Rattus norvegicus Ppp2r4 (Serine/threonine-protein phosphatase 2A activator) [B2RYQ2]

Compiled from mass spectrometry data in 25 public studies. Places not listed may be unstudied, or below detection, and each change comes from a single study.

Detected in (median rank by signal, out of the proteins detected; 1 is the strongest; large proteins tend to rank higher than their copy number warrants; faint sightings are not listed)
• oligodendrocyte precursor cells; no. 440 of 3400 (1 study)
• cultured neuronal cells; no. 700 of 6300 (1 study)
• cerebrospinal fluid; no. 330 of 990 (1 study)
• hippocampus; no. 760 of 4800 (3 studies, 690 to 1100)
• frontal cortex; no. 930 of 6700 (1 study)
• ovary; no. 590 of 2400 (1 study)
• medial amygdala; no. 830 of 4500 (1 study)
• neocortex; no. 810 of 3300 (1 study)
• RCS cells; no. 820 of 3400 (1 study)
• bronchoalveolar lavage fluid; no. 500 of 1100 (1 study)
• astrocytes; no. 1100 of 3700 (1 study)
• spinal dorsal horn; no. 780 of 1700 (1 study)
• cardiomyocytes; no. 1400 of 4200 (2 studies, 1100 to 1600)
• cortical neurons; no. 1200 of 3300 (2 studies, 1200 to 1300)
• liver; no. 1400 of 3700 (3 studies, 1400 to 1500)
• neurointermediate lobe of pituitary; no. 2100 of 7800 (1 study)
• INS-1 cells; no. 1800 of 5000 (1 study)
• cardiac fibroblasts; no. 1400 of 2800 (1 study)
• primary hepatocytes; no. 1300 of 2200 (1 study)

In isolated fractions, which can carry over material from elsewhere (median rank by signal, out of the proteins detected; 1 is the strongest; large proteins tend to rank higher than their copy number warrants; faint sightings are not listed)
• cultured neuronal cells, culture medium; no. 780 of 2900 (1 study)
• frontal cortex, synaptosomes; no. 1300 of 6700 (1 study)

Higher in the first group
• rat INS-1E insulinoma cells | thapsigargin 200 nM (24 h) vs untreated | 2.2x (n=2)
• membrane-enriched fraction of rat L6 myoblast cell line differentiated into myotubes | 7-day myotubes vs undifferentiated myoblasts | 1.5x (n=3)

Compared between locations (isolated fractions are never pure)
• Rattus norvegicus | cardiac fibroblasts vs cardiomyocytes | 1.6x lower (n=3)